# ADNP2 Activity-dependent neuroprotector homeobox protein 2, Homo sapiens [Q6IQ32]

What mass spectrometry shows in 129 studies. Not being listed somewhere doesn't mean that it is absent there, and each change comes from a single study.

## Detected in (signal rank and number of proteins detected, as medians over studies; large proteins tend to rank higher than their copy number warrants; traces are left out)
• NCI-H292 cells | #2000 of 6000 (1 study)
• D283 Med cells | #2500 of 9600 (1 study)
• OCI-AML3 cells | #1800 of 2900 (1 study)
• JJN-3 cells | #3000 of 8400 (1 study)
• BT-474 cells | #3100 of 7700 (2 studies, 2800 to 3400)
• embryonic stem cells | #3400 of 7200 (5 studies, 1800 to 4800)
• U2OS cells | #3600 of 7500 (6 studies, 1700 to 4800)
• NCI-H929 cells | #3800 of 8500 (1 study)
• THP-1 cells | #3300 of 5900 (1 study)
• OV231 cells | #3700 of 7200 (1 study)
• K562 cells | #4000 of 8200 (3 studies, 3800 to 5900)
• LPS141 cells | #3600 of 6600 (1 study)
• SUM159PT cells | #3400 of 6000 (2 studies, 3400 to 3500)
• induced pluripotent stem cells | #3900 of 7800 (8 studies, middle half 3600 to 4600)
• embryoid bodies | #3800 of 7200 (1 study)
• SH-SY5Y cells | #4300 of 9400 (4 studies, 3100 to 5800)
• pluripotent stem cells | #3400 of 5600 (1 study)
• iPSC-derived cardiomyocytes | #4800 of 11000 (1 study)
• HEK293T cells | #4300 of 9000 (2 studies, 4200 to 4400)
• T-ALL cells | #4000 of 7500 (1 study)
• HaCaT cells (Homo sapiens with Human alphaherpesvirus 1) | #3800 of 6600 (1 study)
• neural progenitor cells | #4000 of 7500 (2 studies, 2900 to 5100)
• MIA PaCa-2 cells | #3900 of 7000 (1 study)
• CD4+ T cells | #4200 of 7700 (1 study)
• KYSE-270 cells | #4300 of 8300 (1 study)
• SK-BR-3 cells | #3600 of 5600 (1 study)
• MDA-MB-231-LM2 cells | #3600 of 5600 (1 study)
• HL-60 cells | #3800 of 5900 (1 study)
• Jurkat cells | #4600 of 8400 (3 studies, 3700 to 5800)
• urothelial cells (Homo sapiens with BK polyomavirus) | #4300 of 7500 (1 study)
• SNU-C5 cells | #4500 of 8000 (1 study)
• RC-K8 cells | #4500 of 7800 (1 study)
• SNU-C5 cells (Homo sapiens with Escherichia coli) | #4900 of 9100 (1 study)
• T47D cells | #3900 of 5600 (1 study)
• HAP1 cells | #4600 of 7800 (4 studies, 4200 to 5200)
• urothelial cells | #4500 of 7500 (1 study)
• iPSC-derived neuronal cells | #4600 of 7600 (1 study)
• TIG-3 cells | #4300 of 6700 (1 study)
• HaCaT cells | #4800 of 8100 (2 studies, 3600 to 5900)
• Flp-In T-REx 293 cells | #4900 of 8300 (1 study)
• renal proximal tubular epithelial cells (Homo sapiens with BK polyomavirus) | #4600 of 7500 (1 study)
• ovarian clear cell carcinoma cells | #4200 of 6100 (1 study)
• Merkel cell carcinoma xenograft tumor (Homo sapiens with Mus musculus) | #5600 of 11000 (1 study)
• MDA-MB-231 cells | #4700 of 7500 (2 studies, 3100 to 6400)
• OCI-Ly1 cells | #4900 of 7900 (1 study)
• MEL202 R625G-DEG cells | #4900 of 7900 (1 study)
• RKO cells | #4600 of 7000 (1 study)
• 293T cells | #4800 of 7600 (1 study)
• 293T cells (Homo sapiens with Severe acute respiratory syndrome coronavirus 2) | #4800 of 7600 (1 study)
• renal proximal tubular epithelial cells | #4800 of 7500 (1 study)
• HCT116 cells | #5000 of 7800 (7 studies, 2300 to 5600)
• LNCaP AI cells | #4600 of 6700 (1 study)
• U937 cells | #4800 of 7300 (1 study)
• MCF10A cells | #4800 of 7500 (2 studies, 3500 to 6200)
• HEK293 cells | #5000 of 7900 (6 studies, 4100 to 6100)
• Huh7 cells (Homo sapiens with Severe acute respiratory syndrome coronavirus 2) | #4900 of 7600 (1 study)
• QBI-293 cells | #4700 of 7000 (1 study)
• Huh7 cells | #5600 of 9800 (3 studies, 4900 to 6700)
• OVCAR-3 cells | #5300 of 8700 (2 studies, 5000 to 5600)
• induced neurons | #5200 of 8100 (2 studies, 3600 to 6800)
• trophectoderm-like cells | #5400 of 8600 (1 study)
• MDA-MB-468 cells | #5400 of 8200 (2 studies, 3600 to 7100)
• A549 cells | #5100 of 7500 (1 study)
• MCF7 cells | #5300 of 8000 (5 studies, 1800 to 6100)
• prostate cancer cells | #5500 of 8400 (2 studies, 4900 to 6100)
• SEM cells | #5500 of 8100 (1 study)
• foreskin fibroblasts | #5700 of 8800 (1 study)
• Mast97 cells | #5700 of 8700 (1 study)
• NCI-H660 cells | #5900 of 9500 (1 study)
• A549 cells (Homo sapiens with Influenza A virus) | #5700 of 8600 (1 study)
• iPSC-derived neural cells | #5600 of 8300 (1 study)
• LS180 cells | #6500 of 11000 (1 study)
• HT-1080 cells | #5700 of 8500 (2 studies, 5600 to 5900)
• 1321N1 cells | #7200 of 11000 (1 study)
• SK-MEL-28 cells | #7600 of 11000 (1 study)

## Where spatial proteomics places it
• nucleus | NCI-H1568 cells, NCI-H1975 cells, NCI-H2009 cells, NCI-H727 cells, HEK293 cells
• nucleus, including speckles | HCC827 cells, MCF7 cells, NCI-H322 cells, U251 cells

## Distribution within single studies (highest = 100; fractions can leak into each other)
• HCC1599 cells 100, MDA-MB-453 cells 96, HCC2157 cells 72, SUM185PE cells 70, down to HCC1937 cells 48
• induced pluripotent stem cells 100, RKO cells 41, HT-29 cells 40
• embryonic stem cells 100, embryoid bodies 82, foreskin fibroblasts 46
• RPMI-8402 cells 100, P12-ICHIKAWA cells 97, HPB-ALL cells 89, COG-LL-332h cells 88, down to Kasumi-9 cells 25
• fractions of neural stem cells: nucleus 100, whole 17, cytosol 8

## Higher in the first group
• primary B cells isolated from human peripheral blood and cultured | EBV infection (2 days) vs uninfected | 1.4× (n=3)
• human HMC3 microglial cells | narciclasine (24 h) vs DMSO | 2× (n=3)
• human HMC3 microglial cells | Torin2 (24 h) vs DMSO | 1.6× (n=3)
• human induced pluripotent stem cells 201B7 vs human dermal fibroblasts HDF1388 in culture | iPSC 201B7 vs parental dermal fibroblasts | quantified only in iPSC (n=3)
• human KOLF2.1J iPSCs differentiated into neurons in culture | day 28 of neuronal differentiation vs undifferentiated iPSCs | 1.9× (n=5)
• human Jurkat T cells | activation for 6 h vs unstimulated | 2.5× (n=3)
• human Jurkat T cells | activation for 18 h vs unstimulated | 2× (n=3)
• human K562 leukemia cells | CDS2 knockout vs control sgRNA | 1.8× (n=4)
• early-stage non-small cell lung cancer tumours | large cell neuroendocrine carcinoma vs adenocarcinoma | 1.7× (n=10)
• human SK-N-BE2 neuroblastoma cells expressing Cas9 | MPP8 knockout vs non-targeting control | quantified only in MPP8 knockout (n=3)

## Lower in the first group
• human cerebral organoids derived from stem cells | day 70 vs day 0 of differentiation | 1.9× (n=4)
• human cerebral organoids derived from stem cells | day 120 vs day 0 of differentiation | 2× (n=4)
• 10-week cortical organoids differentiated from human induced pluripotent stem cells vs human induced pluripotent stem cells (UCLiOO017-A-1 line) | cortical organoids (IDMA medium) vs undifferentiated iPSCs | quantified only in iPSC (n=3)
• human neural stem cells differentiated in culture for 14 days vs human neural stem cells in culture | 14 days of differentiation (PBS) vs undifferentiated | 2× (n=3)
• embryoid bodies differentiated from human HS980 embryonic stem cells vs human HS980 embryonic stem cells | embryoid body differentiation vs undifferentiated stem cells | 2× (n=3)
• human HCC827 lung adenocarcinoma cells | gefitinib-resistant HCC827/GR vs parental HCC827 | quantified only in HCC827 parental (n=3)
• crude chromatin fraction of human HEK293 cells | heat shock followed by recovery vs control | 1.6× (n=3)
• human HEK293 cells grown on galactose medium | HA-tagged Orf9b expression vs mock, in wild-type cells | quantified only in WT mock (n=4)
• NP-40-insoluble fraction of human IMR90 lung fibroblasts | replicative senescent vs proliferative, both ATP-supplemented | 1.7× (n=4)
• total lysate of human IMR90 lung fibroblasts | replicative senescent vs proliferative | 1.8× (n=4)
• proliferative early-passage human IMR90 lung fibroblasts | hydrogen peroxide (2 h, lysed 24 h later) vs untreated | 1.5× (n=3)
• human IMR90 lung fibroblasts | replicative senescence vs proliferative cells | 1.5× (n=4)
• induced hepatocytes differentiated from human iPSCs in culture vs human induced pluripotent stem cells | induced hepatocytes vs iPSCs, both control | quantified only in iPSC control (n=5)
• human hiPSC-derived Ngn2-induced neurons vs human hiPSCs | Ngn2-induced neurons (18 days) vs hiPSCs | 4.3× (n=2)
• H9 human embryonic stem cells differentiating into induced neurons by NGN2 induction | day 1 vs day 0 of neuronal differentiation | 1.4× (n=2)
• H9 human embryonic stem cells differentiating into induced neurons by NGN2 induction | day 2 vs day 0 of neuronal differentiation | 2× (n=2)
• H9 human embryonic stem cells differentiating into induced neurons by NGN2 induction | day 4 vs day 0 of neuronal differentiation | 2.4× (n=2)
• H9 human embryonic stem cells differentiating into induced neurons by NGN2 induction | day 6 vs day 0 of neuronal differentiation | 2.1× (n=2); this study has 3 more such comparisons
• human iPSC-derived cells carrying doxycycline-inducible NGN2, cultured feeder-free | day 7 of neuronal induction vs undifferentiated iPSCs | 2.8× (n=3)
• human iPSC-derived cells carrying doxycycline-inducible NGN2, cultured feeder-free | day 14 of neuronal induction vs undifferentiated iPSCs | 1.9× (n=3)
• human iPSC-derived cardiomyocytes | day 60 vs day 5 of maturation, wild type | quantified only in WT day 5 (n=3)
• human iPSC-derived endothelial cells vs human induced pluripotent stem cells | iPSC-derived endothelial cells (day 21) vs undifferentiated iPSCs | 5.6× (n=3)
• human induced pluripotent stem cells differentiated into keratinocytes in culture | day 17 of differentiation vs day 0 | 3.6× (n=5)
• human KOLF2.1J iPSCs differentiated into neurons in culture | day 7 of neuronal differentiation vs undifferentiated iPSCs | 2.4× (n=5)
• human KOLF2.1J iPSCs differentiated into neurons in culture | day 10 of neuronal differentiation vs undifferentiated iPSCs | 7.9× (n=5)
• human KOLF2.1J iPSCs differentiated into neurons in culture | day 14 of neuronal differentiation vs undifferentiated iPSCs | 16× (n=5)
• human NGN3-inducible iPSC-derived neurons (NGN3m line) differentiated in culture | day 1 vs day 0 of doxycycline-induced NGN3 differentiation | 1.7× (n=3)
• human NGN3-inducible iPSC-derived neurons (NGN3m line) differentiated in culture | day 3 vs day 0 of doxycycline-induced NGN3 differentiation | 2.1× (n=3)
• human NGN3-inducible iPSC-derived neurons (NGN3m line) differentiated in culture | day 5 vs day 0 of doxycycline-induced NGN3 differentiation | 2× (n=3)
• human Ff-I01 iPSCs differentiated into hepatocyte-like cells in 2D culture | day 9 of differentiation vs day 0 iPSCs | 1.5× (n=3)
• human Ff-I01 iPSCs differentiated into hepatocyte-like cells in 2D culture | day 11 of differentiation vs day 0 iPSCs | 1.9× (n=3)
• human Ff-I01 iPSCs differentiated into hepatocyte-like cells in 2D culture | day 13 of differentiation vs day 0 iPSCs | 3.2× (n=3)
• human Ff-I01 iPSCs differentiated into hepatocyte-like cells in 2D culture | day 17 of differentiation vs day 0 iPSCs | 4.3× (n=2)
• human Ff-I01 iPSCs differentiated into hepatocyte-like cells in 2D culture | day 21 of differentiation vs day 0 iPSCs | 4× (n=3)
• human MCF7 breast cancer cells | STARD7 shRNA knockdown vs control shRNA | 1.5× (n=3)
• human MDA-MB-231 breast cancer cells | palbociclib (7 days) vs DMSO, in serum-containing medium | 1.9× (n=2)
• human MDA-MB-231 breast cancer cells | palbociclib (7 days) vs DMSO, serum-free medium for the last 24 h | 1.7× (n=3)
• human OMM2.5 uveal melanoma cells expressing Cas9 with a doxycycline-inducible CDS2 sgRNA | doxycycline-induced CDS2 knockout vs DMSO vehicle | 1.4× (n=3)
• human PANC-1 pancreatic cancer cells | RMC-7977 (168 h) vs DMSO | 1.7× (n=3)
• human PC3 cells | compound T (48 h) vs DMSO | 1.6× (n=3)
• human SH-SY5Y neuroblastoma cells | differentiation for 10 days vs undifferentiated, wild type | 1.7× (n=3)

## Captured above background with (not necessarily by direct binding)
• BirA fusion streptavidin pull-downs from human CTV-1 cells | PU.1-BirA vs NLS-BirA | 5.2× (n=3)
• BirA fusion streptavidin pull-downs from human CTV-1 cells | PU.1 ΔQ-BirA vs NLS-BirA | 6× (n=3)
• streptavidin pull-downs of biotinylated proteins from human HEK293T cells expressing miniTurbo fusions | MAFG miniTurbo pull-down (DMSO) vs NLS-miniTurbo control | quantified only in MAFG DMSO (n=2)
• human NCI-H69 small cell lung cancer cells | EZH2 ProtA-TurboID vs IgG control, after DMSO | 2.4× (n=3)
• anti-GFP pull-downs from human U2OS (FRT) XPC-knockout cells expressing GFP-tagged proteins | XPC-GFP pull-down vs GFP-NLS pull-down, both UV-C irradiated | quantified only in XPC, UV (n=4)
• immunoprecipitates from human U2OS cells | anti-SUMO2/3 IP vs control IgG IP, in wild-type cells | quantified only in WT SUMO2/3 IP (n=3)
• immunoprecipitates from human U2OS cells | anti-SUMO2/3 IP vs control IgG IP, in SENP3 knockout cells | quantified only in KO SUMO2/3 IP (n=3)
• streptavidin pull-downs after antibody-targeted ProtA-Turbo biotinylation in human U937 cells | H3K9me3-targeted ProtA-Turbo vs IgG-targeted control | 11× (n=3)

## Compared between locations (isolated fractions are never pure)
• Homo sapiens CD4+ T cells | nucleus vs cytosol, resting cells | 11× higher (n=3)
• Homo sapiens | fibroblasts vs iPSCs | 4.8× lower (n=3)
• Homo sapiens | foreskin fibroblasts vs H9 embryonic stem cells | 2.2× lower (n=3)
• Homo sapiens | HT-29 cells vs iPSCs | 2.5× lower (n=3)
• Homo sapiens | HUVECs vs iPSCs | quantified only in iPSC (n=3)
• human neural stem cells | nucleus vs whole cell input | 4.5× higher (n=4)
• human neural stem cells | nucleus vs cytosol | 11× higher (n=4)
• Homo sapiens | RKO cells vs iPSCs | 2.3× lower (n=3)

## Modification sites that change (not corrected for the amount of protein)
• S1024 phosphorylation (Q6IQ32): human A549 cells | rapamycin (1 h) vs untreated in DMEM | 3.2× lower (n=6)
• S1024 phosphorylation (Q6IQ32): human BT-474 cells | 10% serum (10 min) vs untreated | 2.1× higher (n=4)
• S1024 phosphorylation (Q6IQ32): human pancreatic ductal adenocarcinoma cells | copanlisib plus subasumstat (24 h) vs vehicle control (24 h) | 1.8× lower (n=3)
• T866 phosphorylation (Q6IQ32): human pancreatic ductal adenocarcinoma cells | copanlisib (24 h) vs vehicle control (24 h) | 1.7× lower (n=3)
• T866 phosphorylation (Q6IQ32): human pancreatic ductal adenocarcinoma cells | copanlisib plus subasumstat (24 h) vs vehicle control (24 h) | 1.8× lower (n=3)
• T866 phosphorylation (Q6IQ32): human pluripotent stem cells differentiating into cerebral organoids | 8 days vs 0 min of differentiation | 1.4× lower (n=4)